Title: PC O-44:3

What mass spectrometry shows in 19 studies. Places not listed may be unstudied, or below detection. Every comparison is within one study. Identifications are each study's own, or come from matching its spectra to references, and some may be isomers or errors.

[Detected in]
• blood serum (Homo sapiens) [4 studies]
• blood serum (Rattus norvegicus) [2 studies]
• blood serum (Bos taurus) [1 study]
• HEK293 cells (Homo sapiens) [1 study]
• urine (Homo sapiens) [1 study]
• BT-549 cells (Homo sapiens) [1 study]
• melanoma xenograft tumor (Homo sapiens with Mus musculus) [1 study]
• induced pluripotent stem cells (Homo sapiens) [1 study]
• pluripotent stem cells (Homo sapiens) [1 study]
• definitive endoderm (Homo sapiens) [1 study]
• anterior foregut endoderm (Homo sapiens) [1 study]
• lung progenitor cells (Homo sapiens) [1 study]
• hepatocytes (Homo sapiens) [1 study]
• blood plasma (Homo sapiens) [1 study]
• MIA PaCa-2 cells (Homo sapiens) [1 study]
• brain (Mus musculus) [1 study]
• blood serum (Mus musculus) [1 study]
• liver (Mus musculus) [1 study]
• blood plasma (Mus musculus) [1 study]
• blood serum (Oncorhynchus mykiss) [1 study]
• blood plasma (Rattus norvegicus) [1 study]

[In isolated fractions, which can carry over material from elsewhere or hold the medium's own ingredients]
• endometrial mesenchymal stem cells, culture medium (Homo sapiens) [1 study]

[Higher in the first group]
• LCT-MCT ketogenic diet vs control diet, in plasma of mice bearing WM3311 human melanoma xenografts: 1.6× (n=10)
• LCT-MCT ketogenic diet vs control diet, in plasma of mice bearing WM47 human melanoma xenografts: 1.7× (n=7)

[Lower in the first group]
• ACSL1 siRNA vs non-targeting siRNA, both with vehicle, in human BT-549 breast cancer cells: 1.7× (n=3)